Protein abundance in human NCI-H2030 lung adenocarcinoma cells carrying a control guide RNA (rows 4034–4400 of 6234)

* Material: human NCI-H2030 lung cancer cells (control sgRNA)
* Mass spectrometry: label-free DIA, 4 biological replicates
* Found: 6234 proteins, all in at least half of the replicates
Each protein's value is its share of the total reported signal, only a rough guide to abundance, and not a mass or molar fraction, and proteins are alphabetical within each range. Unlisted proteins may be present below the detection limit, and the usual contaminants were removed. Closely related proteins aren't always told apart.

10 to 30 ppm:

| gene | accession | protein name |
| --- | --- | --- |
| AACS | Q86V21 | Acetoacetyl-CoA synthetase |
| ABCC4 | O15439 | ATP-binding cassette sub-family C member 4 |
| ABI2 | Q9NYB9 | Abl interactor 2 |
| ABITRAM | Q9NX38 | Protein Abitram |
| ACD | Q96AP0 | Adrenocortical dysplasia protein homolog |
| ACP2 | P11117 | Lysosomal acid phosphatase |
| AFF4 | Q9UHB7 | AF4/FMR2 family member 4 |
| AGA | P20933 | N(4)-(beta-N-acetylglucosaminyl)-L-asparaginase |
| AJUBA | Q96IF1 | LIM domain-containing protein ajuba |
| AKAP9 | Q99996 | A-kinase anchor protein 9 |
| ALG13 | Q9NP73 | UDP-N-acetylglucosamine transferase subunit ALG13 |
| ALG9 | Q9H6U8 | Alpha-1,2-mannosyltransferase ALG9 |
| ANKMY2 | Q8IV38 | Ankyrin repeat and MYND domain-containing protein 2 |
| ANKS1A | Q92625 | Ankyrin repeat and SAM domain-containing protein 1A |
| AP5M1 | Q9H0R1 | AP-5 complex subunit mu-1 |
| APIP | Q96GX9 | Methylthioribulose-1-phosphate dehydratase |
| APOBEC3F | Q8IUX4 | DNA dC->dU-editing enzyme APOBEC-3F |
| ARFGEF3 | Q5TH69 | Brefeldin A-inhibited guanine nucleotide-exchange protein 3 |
| ARFRP1 | Q13795 | ADP-ribosylation factor-related protein 1 |
| ARG2 | P78540 | Arginase-2, mitochondrial |
| ARHGAP4 | P98171 | Rho GTPase-activating protein 4 |
| ARHGEF7 | Q14155 | Rho guanine nucleotide exchange factor 7 |
| ARID1A | O14497 | AT-rich interactive domain-containing protein 1A |
| ARMC8 | Q8IUR7 | Armadillo repeat-containing protein 8 |
| ARMH3 | Q5T2E6 | Armadillo-like helical domain-containing protein 3 |
| ASB6 | Q9NWX5 | Ankyrin repeat and SOCS box protein 6 |
| ASCC2 | Q9H1I8 | Activating signal cointegrator 1 complex subunit 2 |
| ATP2C1 | P98194 | Calcium-transporting ATPase type 2C member 1 |
| AURKB | Q96GD4 | Aurora kinase B |
| AVL9 | Q8NBF6 | Late secretory pathway protein AVL9 homolog |
| B4GALT7 | Q9UBV7 | Beta-1,4-galactosyltransferase 7 |
| BCL10 | O95999 | B-cell lymphoma/leukemia 10 |
| BDH2 | Q9BUT1 | Dehydrogenase/reductase SDR family member 6 |
| BIN1/BIN2 | O00499 | Myc box-dependent-interacting protein 1 |
| BIN3 | Q9NQY0 | Bridging integrator 3 |
| BNIP2 | Q12982 | BCL2/adenovirus E1B 19 kDa protein-interacting protein 2 |
| C19orf12 | Q9NSK7 | Protein C19orf12 |
| C19orf47 | Q8N9M1 | Uncharacterized protein C19orf47 |
| C1orf52 | Q8N6N3 | UPF0690 protein C1orf52 |
| C2orf49 | Q9BVC5 | Ashwin |
| C6orf47 | O95873 | Uncharacterized protein C6orf47 |
| C7orf25 | Q9BPX7 | UPF0415 protein C7orf25 |
| CACTIN | Q8WUQ7 | Splicing factor Cactin |
| CAMLG | P49069 | Guided entry of tail-anchored proteins factor CAMLG |
| CASK | O14936 | Peripheral plasma membrane protein CASK |
| CBX4 | O00257 | E3 SUMO-protein ligase CBX4 |
| CCDC90B | Q9GZT6 | Coiled-coil domain-containing protein 90B, mitochondrial |
| CCDC97 | Q96F63 | Coiled-coil domain-containing protein 97 |
| CCNYL1 | Q8N7R7 | Cyclin-Y-like protein 1 |
| CCZ1B/CCZ1 | P86790 | Vacuolar fusion protein CCZ1 homolog B |
| CD46 | P15529 | Membrane cofactor protein |
| CDH11 | P55287 | Cadherin-11 |
| CDK7 | P50613 | Cyclin-dependent kinase 7 |
| CEP41 | Q9BYV8 | Centrosomal protein of 41 kDa |
| CEP55 | Q53EZ4 | Centrosomal protein of 55 kDa |
| CFAP157 | Q5JU67 | Cilia- and flagella-associated protein 157 |
| CHAF1B | Q13112 | Chromatin assembly factor 1 subunit B |
| CHD2 | O14647 | Chromodomain-helicase-DNA-binding protein 2 |
| CHID1 | Q9BWS9 | Chitinase domain-containing protein 1 |
| CIP2A | Q8TCG1 | Protein CIP2A |
| CKAP2 | Q8WWK9 | Cytoskeleton-associated protein 2 |
| CLK3 | P49761 | Dual specificity protein kinase CLK3 |
| CLMN | Q96JQ2 | Calmin |
| CLP1 | Q92989 | Polyribonucleotide 5'-hydroxyl-kinase Clp1 |
| CMTM4 | Q8IZR5 | CKLF-like MARVEL transmembrane domain-containing protein 4 |
| CNOT11 | Q9UKZ1 | CCR4-NOT transcription complex subunit 11 |
| CNOT2 | Q9NZN8 | CCR4-NOT transcription complex subunit 2 |
| COA7 | Q96BR5 | Cytochrome c oxidase assembly factor 7 |
| COG4 | Q9H9E3 | Conserved oligomeric Golgi complex subunit 4 |
| COIL | P38432 | Coilin |
| COQ8B | Q96D53 | Atypical kinase COQ8B, mitochondrial |
| CREM | Q03060 | cAMP-responsive element modulator |
| CRLF3 | Q8IUI8 | Cytokine receptor-like factor 3 |
| CSRP2 | Q16527 | Cysteine and glycine-rich protein 2 |
| CUL7 | Q14999 | Cullin-7 |
| CYBC1 | Q9BQA9 | Cytochrome b-245 chaperone 1 |
| DCTD | P32321 | Deoxycytidylate deaminase |
| DDX20 | Q9UHI6 | Probable ATP-dependent RNA helicase DDX20 |
| DDX28 | Q9NUL7 | Probable ATP-dependent RNA helicase DDX28 |
| DENND4C | Q5VZ89 | DENN domain-containing protein 4C |
| DLGAP4 | Q9Y2H0 | Disks large-associated protein 4 |
| DNAJC21 | Q5F1R6 | DnaJ homolog subfamily C member 21 |
| DPY19L1 | Q2PZI1 | Protein C-mannosyl-transferase DPY19L1 |
| ECSIT | Q9BQ95 | Evolutionarily conserved signaling intermediate in Toll pathway, mitochondrial |
| EFEMP1 | Q12805 | EGF-containing fibulin-like extracellular matrix protein 1 |
| ELP5 | Q8TE02 | Elongator complex protein 5 |
| EMC9 | Q9Y3B6 | ER membrane protein complex subunit 9 |
| EML1 | O00423 | Echinoderm microtubule-associated protein-like 1 |
| EPHX2 | P34913 | Bifunctional epoxide hydrolase 2 |
| EPM2AIP1 | Q7L775 | EPM2A-interacting protein 1 |
| ERCC2 | P18074 | General transcription and DNA repair factor IIH helicase subunit XPD |
| ERCC5 | P28715 | DNA excision repair protein ERCC-5 |
| ERRFI1 | Q9UJM3 | ERBB receptor feedback inhibitor 1 |
| ESS2 | Q96DF8 | Splicing factor ESS-2 homolog |
| EXOC6B | Q9Y2D4 | Exocyst complex component 6B |
| FAM20B | O75063 | Glycosaminoglycan xylosylkinase |
| FAM98C | Q17RN3 | Protein FAM98C |
| FANCD2 | Q9BXW9 | Fanconi anemia group D2 protein |
| FAR1 | Q8WVX9 | Fatty acyl-CoA reductase 1 |
| FBXL15 | Q9H469 | F-box/LRR-repeat protein 15 |
| FBXO7 | Q9Y3I1 | F-box only protein 7 |
| FIBP | O43427 | Acidic fibroblast growth factor intracellular-binding protein |
| FITM2 | Q8N6M3 | Acyl-coenzyme A diphosphatase FITM2 |
| FNBP4 | Q8N3X1 | Formin-binding protein 4 |
| FNDC3A | Q9Y2H6 | Fibronectin type-III domain-containing protein 3A |
| FOCAD | Q5VW36 | Focadhesin |
| FTSJ1 | Q9UET6 | tRNA (cytidine(32)/guanosine(34)-2'-O)-methyltransferase |
| FUNDC2 | Q9BWH2 | FUN14 domain-containing protein 2 |
| GAN | Q9H2C0 | Gigaxonin |
| GCA | P28676 | Grancalcin |
| GCC1 | Q96CN9 | GRIP and coiled-coil domain-containing protein 1 |
| GDPGP1 | Q6ZNW5 | GDP-D-glucose phosphorylase 1 |
| GET1 | O00258 | Guided entry of tail-anchored proteins factor 1 |
| GGT7 | Q9UJ14 | Glutathione hydrolase 7 |
| GHDC | Q8N2G8 | GH3 domain-containing protein |
| GINS3 | Q9BRX5 | DNA replication complex GINS protein PSF3 |
| GOLM1 | Q8NBJ4 | Golgi membrane protein 1 |
| GON4L | Q3T8J9 | GON-4-like protein |
| GPATCH8 | Q9UKJ3 | G patch domain-containing protein 8 |
| GPRIN3 | Q6ZVF9 | G protein-regulated inducer of neurite outgrowth 3 |
| GPT2 | Q8TD30 | Alanine aminotransferase 2 |
| GRPEL2 | Q8TAA5 | GrpE protein homolog 2, mitochondrial |
| GTPBP1 | O00178 | GTP-binding protein 1 |
| HABP4 | Q5JVS0 | Intracellular hyaluronan-binding protein 4 |
| HDDC3 | Q8N4P3 | Guanosine-3',5'-bis(diphosphate) 3'-pyrophosphohydrolase MESH1 |
| HDHD2 | Q9H0R4 | Haloacid dehalogenase-like hydrolase domain-containing protein 2 |
| HFE | Q30201 | Hereditary hemochromatosis protein |
| HIF1AN | Q9NWT6 | Hypoxia-inducible factor 1-alpha inhibitor |
| HINT3 | Q9NQE9 | Adenosine 5'-monophosphoramidase HINT3 |
| HOMER3 | Q9NSC5 | Homer protein homolog 3 |
| HOOK3 | Q86VS8 | Protein Hook homolog 3 |
| HPF1 | Q9NWY4 | Histone PARylation factor 1 |
| HYCC1 | Q9BYI3 | Hyccin |
| IKBKB | O14920 | Inhibitor of nuclear factor kappa-B kinase subunit beta |
| INCENP | Q9NQS7 | Inner centromere protein |
| INPP5F | Q9Y2H2 | Phosphatidylinositide phosphatase SAC2 |
| INTS5 | Q6P9B9 | Integrator complex subunit 5 |
| INTS7 | Q9NVH2 | Integrator complex subunit 7 |
| ITPRID2 | P28290 | Protein ITPRID2 |
| JUNB | P17275 | Transcription factor JunB |
| KAT7 | O95251 | Histone acetyltransferase KAT7 |
| KATNA1 | O75449 | Katanin p60 ATPase-containing subunit A1 |
| KATNB1 | Q9BVA0 | Katanin p80 WD40 repeat-containing subunit B1 |
| KIAA0319L | Q8IZA0 | Dyslexia-associated protein KIAA0319-like protein |
| KIDINS220 | Q9ULH0 | Kinase D-interacting substrate of 220 kDa |
| KIRREL1 | Q96J84 | Kin of IRRE-like protein 1 |
| KNOP1 | Q1ED39 | Lysine-rich nucleolar protein 1 |
| LAMA5 | O15230 | Laminin subunit alpha-5 |
| LDLR | P01130 | Low-density lipoprotein receptor |
| LEO1 | Q8WVC0 | RNA polymerase-associated protein LEO1 |
| LEPROTL1 | O95214 | Leptin receptor overlapping transcript-like 1 |
| LGALSL | Q3ZCW2 | Galectin-related protein |
| LIMD1 | Q9UGP4 | LIM domain-containing protein 1 |
| LIPA | P38571 | Lysosomal acid lipase/cholesteryl ester hydrolase |
| LRCH3 | Q96II8 | DISP complex protein LRCH3 |
| LRP1 | Q07954 | Prolow-density lipoprotein receptor-related protein 1 |
| LRRC1 | Q9BTT6 | Leucine-rich repeat-containing protein 1 |
| LSM14B | Q9BX40 | Protein LSM14 homolog B |
| LUC7L3 | O95232 | Luc7-like protein 3 |
| LYRM4 | Q9HD34 | LYR motif-containing protein 4 |
| MAEA | Q7L5Y9 | E3 ubiquitin-protein transferase MAEA |
| MAP2K6 | P52564 | Dual specificity mitogen-activated protein kinase kinase 6 |
| MAPK8/MAPK9 | P45983 | Mitogen-activated protein kinase 8 |
| MAPRE2 | Q15555 | Microtubule-associated protein RP/EB family member 2 |
| MAPT | P10636 | Microtubule-associated protein tau |
| MARS2 | Q96GW9 | Methionine--tRNA ligase, mitochondrial |
| MBD1 | Q9UIS9 | Methyl-CpG-binding domain protein 1 |
| MCCC1 | Q96RQ3 | Methylcrotonoyl-CoA carboxylase subunit alpha, mitochondrial |
| MED18 | Q9BUE0 | Mediator of RNA polymerase II transcription subunit 18 |
| MEN1 | O00255 | Menin |
| METTL16 | Q86W50 | RNA N(6)-adenosine-methyltransferase METTL16 |
| METTL17 | Q9H7H0 | Ribosome assembly protein METTL17, mitochondrial |
| METTL2B | Q6P1Q9 | tRNA N(3)-cytidine methyltransferase METTL2B |
| MICU1 | Q9BPX6 | Calcium uptake protein 1, mitochondrial |
| MIEF1 | Q9NQG6 | Mitochondrial dynamics protein MIEF1 |
| MINK1 | Q8N4C8 | Misshapen-like kinase 1 |
| MOB3A | Q96BX8 | MOB kinase activator 3A |
| MON1B | Q7L1V2 | Vacuolar fusion protein MON1 homolog B |
| MPDZ | O75970 | Multiple PDZ domain protein |
| MPV17 | P39210 | Mitochondrial inner membrane protein Mpv17 |
| MRPL16 | Q9NX20 | Large ribosomal subunit protein uL16m |
| MRPL42 | Q9Y6G3 | Large ribosomal subunit protein mL42 |
| MRPL57 | Q9BQC6 | Large ribosomal subunit protein mL63 |
| MSMO1 | Q15800 | Methylsterol monooxygenase 1 |
| MTMR2/CGN | Q13614 | Phosphatidylinositol-3,5-bisphosphate 3-phosphatase MTMR2 |
| MTX3 | Q5HYI7 | Metaxin-3 |
| MUC1 | P15941 | Mucin-1 |
| MYO5B | Q9ULV0 | Unconventional myosin-Vb |
| MZT2B/MZT2A | Q6NZ67 | Mitotic-spindle organizing protein 2B |
| NAA16 | Q6N069 | N-alpha-acetyltransferase 16, NatA auxiliary subunit |
| NACA4P | Q9BZK3 | Putative nascent polypeptide-associated complex subunit alpha-like protein |
| NAGPA | Q9UK23 | N-acetylglucosamine-1-phosphodiester alpha-N-acetylglucosaminidase |
| NCDN | Q9UBB6 | Neurochondrin |
| NCOA7 | Q8NI08 | Nuclear receptor coactivator 7 |
| NDC80 | O14777 | Kinetochore protein NDC80 homolog |
| NDUFA3 | O95167 | NADH dehydrogenase [ubiquinone] 1 alpha subcomplex subunit 3 |
| NEDD9 | Q14511 | Enhancer of filamentation 1 |
| NFATC2IP | Q8NCF5 | NFATC2-interacting protein |
| NFKBIB | Q15653 | NF-kappa-B inhibitor beta |
| NLRX1 | Q86UT6 | NLR family member X1 |
| NME6 | O75414 | Nucleoside diphosphate kinase 6 |
| NOL12 | Q9UGY1 | Nucleolar protein 12 |
| NOL8 | Q76FK4 | Nucleolar protein 8 |
| NOMO1 | Q15155 | BOS complex subunit NOMO1 |
| NPC1 | O15118 | NPC intracellular cholesterol transporter 1 |
| NSMCE1 | Q8WV22 | Non-structural maintenance of chromosomes element 1 homolog |
| NSUN4 | Q96CB9 | 5-cytosine rRNA methyltransferase NSUN4 |
| NTN4 | Q9HB63 | Netrin-4 |
| NUDT14 | O95848 | Uridine diphosphate glucose pyrophosphatase NUDT14 |
| NUDT7 | P0C024 | Peroxisomal coenzyme A diphosphatase NUDT7 |
| NUDT9 | Q9BW91 | ADP-ribose pyrophosphatase, mitochondrial |
| NUF2 | Q9BZD4 | Kinetochore protein Nuf2 |
| ORC5 | O43913 | Origin recognition complex subunit 5 |
| OS9 | Q13438 | Protein OS-9 |
| OSBPL9 | Q96SU4 | Oxysterol-binding protein-related protein 9 |
| OSTF1 | Q92882 | Osteoclast-stimulating factor 1 |
| P3H3 | Q8IVL6 | Prolyl 3-hydroxylase 3 |
| P3H4 | Q92791 | Endoplasmic reticulum protein SC65 |
| PARL | Q9H300 | Presenilin-associated rhomboid-like protein, mitochondrial |
| PAXBP1 | Q9Y5B6 | PAX3- and PAX7-binding protein 1 |
| PCM1 | Q15154 | Pericentriolar material 1 protein |
| PDLIM2 | Q96JY6 | PDZ and LIM domain protein 2 |
| PEX3 | P56589 | Peroxisomal biogenesis factor 3 |
| PFKFB3 | Q16875 | 6-phosphofructo-2-kinase/fructose-2,6-bisphosphatase 3 |
| PHKB | Q93100 | Phosphorylase b kinase regulatory subunit beta |
| PHKG2 | P15735 | Phosphorylase b kinase gamma catalytic chain, liver/testis isoform |
| PIK3R4 | Q99570 | Phosphoinositide 3-kinase regulatory subunit 4 |
| PINX1 | Q96BK5 | PIN2/TERF1-interacting telomerase inhibitor 1 |
| PLK1 | P53350 | Serine/threonine-protein kinase PLK1 |
| PMS2 | P54278 | Mismatch repair endonuclease PMS2 |
| PNISR | Q8TF01 | Arginine/serine-rich protein PNISR |
| PNKD | Q8N490 | Probable thioesterase PNKD |
| POLA1 | P09884 | DNA polymerase alpha catalytic subunit |
| POLG2 | Q9UHN1 | DNA polymerase subunit gamma-2 |
| POLR3A | O14802 | DNA-directed RNA polymerase III subunit RPC1 |
| POLR3C | Q9BUI4 | DNA-directed RNA polymerase III subunit RPC3 |
| POLR3F | Q9H1D9 | DNA-directed RNA polymerase III subunit RPC6 |
| POU2F1 | P14859 | POU domain, class 2, transcription factor 1 |
| PPHLN1 | Q8NEY8 | Periphilin-1 |
| PPIC | P45877 | Peptidyl-prolyl cis-trans isomerase C |
| PPIL2 | Q13356 | RING-type E3 ubiquitin-protein ligase PPIL2 |
| PPM1H | Q9ULR3 | Protein phosphatase 1H |
| PPP1R3D | O95685 | Protein phosphatase 1 regulatory subunit 3D |
| PPP6R2 | O75170 | Serine/threonine-protein phosphatase 6 regulatory subunit 2 |
| PRR3 | P79522 | Proline-rich protein 3 |
| PRUNE1 | Q86TP1 | Exopolyphosphatase PRUNE1 |
| QRSL1 | Q9H0R6 | Glutamyl-tRNA(Gln) amidotransferase subunit A, mitochondrial |
| QTRT2 | Q9H974 | Queuine tRNA-ribosyltransferase accessory subunit 2 |
| R3HDM4 | Q96D70 | R3H domain-containing protein 4 |
| RAB22A | Q9UL26 | Ras-related protein Rab-22A |
| RAB4A | P20338 | Ras-related protein Rab-4A |
| RABAC1 | Q9UI14 | Prenylated Rab acceptor protein 1 |
| RACGAP1 | Q9H0H5 | Rac GTPase-activating protein 1 |
| RALB | P11234 | Ras-related protein Ral-B |
| RB1 | P06400 | Retinoblastoma-associated protein |
| RBM19 | Q9Y4C8 | Probable RNA-binding protein 19 |
| RBMS3 | Q6XE24 | RNA-binding motif, single-stranded-interacting protein 3 |
| RBMXL1 | Q96E39 | RNA binding motif protein, X-linked-like-1 |
| RCC1L | Q96I51 | RCC1-like G exchanging factor-like protein |
| RFX1 | P22670 | MHC class II regulatory factor RFX1 |
| RFX5 | P48382 | DNA-binding protein RFX5 |
| RHBDD2 | Q6NTF9 | Rhomboid domain-containing protein 2 |
| RILPL1 | Q5EBL4 | RILP-like protein 1 |
| RMND5A | Q9H871 | E3 ubiquitin-protein transferase RMND5A |
| RNASEH2B | Q5TBB1 | Ribonuclease H2 subunit B |
| RNF2 | Q99496 | E3 ubiquitin-protein ligase RING2 |
| RNF214 | Q8ND24 | RING finger protein 214 |
| RNF31 | Q96EP0 | E3 ubiquitin-protein ligase RNF31 |
| ROCK1 | Q13464 | Rho-associated protein kinase 1 |
| RPAP1 | Q9BWH6 | RNA polymerase II-associated protein 1 |
| RPF1 | Q9H9Y2 | Ribosome production factor 1 |
| RPRD1A | Q96P16 | Regulation of nuclear pre-mRNA domain-containing protein 1A |
| RPRD2 | Q5VT52 | Regulation of nuclear pre-mRNA domain-containing protein 2 |
| RRAGC | Q9HB90 | Ras-related GTP-binding protein C |
| SAAL1 | Q96ER3 | Protein SAAL1 |
| SAP130 | Q9H0E3 | Histone deacetylase complex subunit SAP130 |
| SCFD2 | Q8WU76 | Sec1 family domain-containing protein 2 |
| SDAD1 | Q9NVU7 | Protein SDA1 homolog |
| SELENOO | Q9BVL4 | Protein adenylyltransferase SelO, mitochondrial |
| SELENOT | P62341 | Thioredoxin reductase-like selenoprotein T |
| SEMA4B | Q9NPR2 | Semaphorin-4B |
| SERGEF | Q9UGK8 | Secretion-regulating guanine nucleotide exchange factor |
| SERINC3 | Q13530 | Serine incorporator 3 |
| SGF29 | Q96ES7 | SAGA-associated factor 29 |
| SIKE1 | Q9BRV8 | Suppressor of IKBKE 1 |
| SIPA1L1 | O43166 | Signal-induced proliferation-associated 1-like protein 1 |
| SLC17A5 | Q9NRA2 | Sialin |
| SLMAP | Q14BN4 | Sarcolemmal membrane-associated protein |
| SMAD3 | P84022 | Mothers against decapentaplegic homolog 3 |
| SMARCD3/SMARCD2 | Q6STE5 | SWI/SNF-related matrix-associated actin-dependent regulator of chromatin subfamily D member 3 |
| SMIM13 | P0DJ93 | Small integral membrane protein 13 |
| SMTN | P53814 | Smoothelin |
| SOAT1 | P35610 | Sterol O-acyltransferase 1 |
| SOWAHC | Q53LP3 | Ankyrin repeat domain-containing protein SOWAHC |
| SPAG1 | Q07617 | Sperm-associated antigen 1 |
| SPATS2L | Q9NUQ6 | SPATS2-like protein |
| SPDL1 | Q96EA4 | Protein Spindly |
| SPG11 | Q96JI7 | Spatacsin |
| SPG21 | Q9NZD8 | Maspardin |
| SPG7 | Q9UQ90 | Mitochondrial inner membrane m-AAA protease component paraplegin |
| SRCAP | Q6ZRS2 | Helicase SRCAP |
| SREK1 | Q8WXA9 | Splicing regulatory glutamine/lysine-rich protein 1 |
| SRR | Q9GZT4 | Serine racemase |
| STK25 | O00506 | Serine/threonine-protein kinase 25 |
| SUDS3 | Q9H7L9 | Sin3 histone deacetylase corepressor complex component SDS3 |
| SUOX | P51687 | Sulfite oxidase, mitochondrial |
| SUPT7L | O94864 | STAGA complex 65 subunit gamma |
| SYNE1/SYNE2 | Q8NF91 | Nesprin-1 |
| TAB1 | Q15750 | TGF-beta-activated kinase 1 and MAP3K7-binding protein 1 |
| TACC3 | Q9Y6A5 | Transforming acidic coiled-coil-containing protein 3 |
| TAF2 | Q6P1X5 | Transcription initiation factor TFIID subunit 2 |
| TAF6 | P49848 | Transcription initiation factor TFIID subunit 6 |
| TAOK3 | Q9H2K8 | Serine/threonine-protein kinase TAO3 |
| TBC1D2 | Q9BYX2 | TBC1 domain family member 2A |
| TBC1D24 | Q9ULP9 | TBC1 domain family member 24 |
| TBC1D8B | Q0IIM8 | TBC1 domain family member 8B |
| TBC1D9B | Q66K14 | TBC1 domain family member 9B |
| TDP1 | Q9NUW8 | Tyrosyl-DNA phosphodiesterase 1 |
| TEAD1 | P28347 | Transcriptional enhancer factor TEF-1 |
| THEM4 | Q5T1C6 | Acyl-coenzyme A thioesterase THEM4 |
| THOC7 | Q6I9Y2 | THO complex subunit 7 |
| TIMELESS | Q9UNS1 | Protein timeless homolog |
| TIMM17A | Q99595 | Mitochondrial import inner membrane translocase subunit Tim17-A |
| TIMM8A | O60220 | Mitochondrial import inner membrane translocase subunit Tim8 A |
| TIMM8B | Q9Y5J9 | Mitochondrial import inner membrane translocase subunit Tim8 B |
| TMEM209 | Q96SK2 | Transmembrane protein 209 |
| TMEM65 | Q6PI78 | Transmembrane protein 65 |
| TMF1 | P82094 | TATA element modulatory factor |
| TNFRSF6B | O95407 | Tumor necrosis factor receptor superfamily member 6B |
| TNS2/TNS3 | Q63HR2 | Tensin-2 |
| TNS3 | Q68CZ2 | Tensin-3 |
| TRIM11 | Q96F44 | E3 ubiquitin-protein ligase TRIM11 |
| TRIM33 | Q9UPN9 | E3 ubiquitin-protein ligase TRIM33 |
| TRNT1 | Q96Q11 | CCA tRNA nucleotidyltransferase 1, mitochondrial |
| TSPYL4 | Q9UJ04 | Testis-specific Y-encoded-like protein 4 |
| TTC38 | Q5R3I4 | Tetratricopeptide repeat protein 38 |
| TTC4 | O95801 | Tetratricopeptide repeat protein 4 |
| TTC5 | Q8N0Z6 | Tetratricopeptide repeat protein 5 |
| TUBGCP3 | Q96CW5 | Gamma-tubulin complex component 3 |
| UBE2R2 | Q712K3 | Ubiquitin-conjugating enzyme E2 R2 |
| UBR1 | Q8IWV7 | E3 ubiquitin-protein ligase UBR1 |
| ULBP2 | Q9BZM5 | UL16-binding protein 2 |
| UPF3B | Q9BZI7 | Regulator of nonsense transcripts 3B |
| UPRT | Q96BW1 | Uracil phosphoribosyltransferase homolog |
| USP16 | Q9Y5T5 | Ubiquitin carboxyl-terminal hydrolase 16 |
| USP19 | O94966 | Ubiquitin carboxyl-terminal hydrolase 19 |
| USP34 | Q70CQ2 | Ubiquitin carboxyl-terminal hydrolase 34 |
| USP47 | Q96K76 | Ubiquitin carboxyl-terminal hydrolase 47 |
| USP48 | Q86UV5 | Ubiquitin carboxyl-terminal hydrolase 48 |
| VPS26C | O14972 | Vacuolar protein sorting-associated protein 26C |
| VPS33A | Q96AX1 | Vacuolar protein sorting-associated protein 33A |
| VPS35L | Q7Z3J2 | VPS35 endosomal protein-sorting factor-like |
| VPS8 | Q8N3P4 | Vacuolar protein sorting-associated protein 8 homolog |
| VWA5A | O00534 | von Willebrand factor A domain-containing protein 5A |
| WASHC5 | Q12768 | WASH complex subunit 5 |
| WBP4 | O75554 | WW domain-binding protein 4 |
| WDR13 | Q9H1Z4 | WD repeat-containing protein 13 |
| WDR20 | Q8TBZ3 | WD repeat-containing protein 20 |
| WDR37 | Q9Y2I8 | WD repeat-containing protein 37 |
| WDR45 | Q9Y484 | WD repeat domain phosphoinositide-interacting protein 4 |
| YIPF5 | Q969M3 | Protein YIPF5 |
| ZC3H13 | Q5T200 | Zinc finger CCCH domain-containing protein 13 |
| ZFAND6 | Q6FIF0 | AN1-type zinc finger protein 6 |
| ZFPL1 | O95159 | Zinc finger protein-like 1 |
| ZMAT2 | Q96NC0 | Zinc finger matrin-type protein 2 |
| ZNF579 | Q8NAF0 | Zinc finger protein 579 |
| ZNHIT2 | Q9UHR6 | Zinc finger HIT domain-containing protein 2 |